**Talazoparib versus DMSO in human MEL202 uveal melanoma cells with the mutant SF3B1 allele degraded**

MEL202 uveal melanoma cells carry an SF3B1 R625G hotspot mutation. In this derivative, a degron tag on the mutant allele removes the mutant protein, giving an SF3B1 wild-type revertant. The cells were exposed for 48 hours to 50 nM talazoparib or to DMSO. Talazoparib inhibits PARP1 and PARP2 and traps them on DNA, which causes replication stress.

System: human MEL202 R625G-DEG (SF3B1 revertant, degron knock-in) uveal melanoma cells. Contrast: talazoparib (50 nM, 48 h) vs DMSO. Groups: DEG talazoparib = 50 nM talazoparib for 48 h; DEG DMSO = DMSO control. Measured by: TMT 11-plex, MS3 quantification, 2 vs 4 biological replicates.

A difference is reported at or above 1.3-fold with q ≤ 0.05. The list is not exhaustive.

Of 7996 proteins compared, 34 were higher and 11 lower in “DEG talazoparib” than in “DEG DMSO”.

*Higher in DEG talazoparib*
Growth/differentiation factor 15 (GDF15): 2.7×, 2/2 agree; DNA damage-binding protein 2 (DDB2): 2.3×, 2/2 agree; G2/mitotic-specific cyclin-B1 (CCNB1): 1.9×, 2/2 agree; NADPH:adrenodoxin oxidoreductase, mitochondrial (FDXR): 1.9×, 2/2 agree; Hyaluronan mediated motility receptor (HMMR): 1.8×, 2/2 agree; Ephrin type-A receptor 2 (EPHA2): 1.7×, 2/2 agree; Cocaine esterase (CES2): 1.7×, 2/2 agree; Formin-1 (FMN1): 1.6×, 2/2 agree; Ribonucleoside-diphosphate reductase subunit M2 B (RRM2B): 1.6×, 2/2 agree; G2 and S phase-expressed protein 1 (GTSE1): 1.6×, 2/2 agree; Ribosomal protein eS27-like (RPS27L): 1.5×, 2/2 agree; Protein GREB1 (GREB1): 1.5×, 2/2 agree; Serine/threonine-protein kinase PLK1 (PLK1): 1.5×, 2/2 agree; Transforming acidic coiled-coil-containing protein 3 (TACC3): 1.5×, 2/2 agree; Aurora kinase A (AURKA): 1.5×, 2/2 agree; Cyclin-A2 (CCNA2): 1.5×, 2/2 agree; Cytoskeleton-associated protein 2 (CKAP2): 1.5×, 2/2 agree; G2/mitotic-specific cyclin-B2 (CCNB2): 1.4×, 2/2 agree; Protein FAM83D (FAM83D): 1.4×, 2/2 agree; Fructose-2,6-bisphosphatase TIGAR (TIGAR): 1.4×, 2/2 agree; Kinesin-like protein KIF20A (KIF20A): 1.4×, 2/2 agree; Apoptosis regulator BAX (BAX): 1.4×, 2/2 agree; Smoothelin (SMTN): 1.4×, 2/2 agree; Holliday junction recognition protein (HJURP): 1.4×, 2/2 agree; 14 kDa phosphohistidine phosphatase (PHPT1): 1.3×, 2/2 agree; Protein regulator of cytokinesis 1 (PRC1): 1.3×, 2/2 agree; Carboxymethylenebutenolidase homolog (CMBL): 1.3×, 2/2 agree; Centromere protein F (CENPF): 1.3×, 2/2 agree; Transcription elongation factor A protein 3 (TCEA3): 1.3×, 2/2 agree; Mitotic checkpoint serine/threonine-protein kinase BUB1 beta (BUB1B): 1.3×, 2/2 agree.
Inner centromere protein (INCENP): 1.3×, 2/2 agree; Targeting protein for Xklp2 (TPX2): 1.3×, 2/2 agree; Activating signal cointegrator 1 complex subunit 3 (ASCC3): 1.3×, 2/2 agree; Ubiquitin-conjugating enzyme E2 S (UBE2S): 1.3×, 2/2 agree.

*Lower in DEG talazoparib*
Transgelin (TAGLN): 1.7×, 2/2 agree; Regulator of G-protein signaling 2 (RGS2): 1.5×, 2/2 agree; Histone H1.10 (H1-10): 1.4×, 2/2 agree; Serine protease FAM111B (FAM111B): 1.4×, 2/2 agree; Neural cell adhesion molecule L1 (L1CAM): 1.4×, 2/2 agree; Fibronectin (FN1): 1.4×, 2/2 agree; Histone H1.2 (H1-2): 1.4×, 2/2 agree; G1/S-specific cyclin-E2 (CCNE2): 1.4×, 2/2 agree; ATPase family AAA domain-containing protein 2 (ATAD2): 1.4×, 2/2 agree; Collagen alpha-3(IX) chain (COL9A3): 1.3×, 2/2 agree; Peroxisomal membrane protein PEX14 (PEX14): 1.3×, 2/2 agree.

Several classic p53 targets rise, including GDF15, DDB2, FDXR, RRM2B, RPS27L, TIGAR and BAX, together with G2/M proteins such as cyclin B1, cyclin A2, PLK1 and Aurora A. The changes are modest, and part of the mitotic signal probably reflects cells accumulating in G2/M rather than altered expression within each cell. Linker histones H1.2 and H1.10 are lower.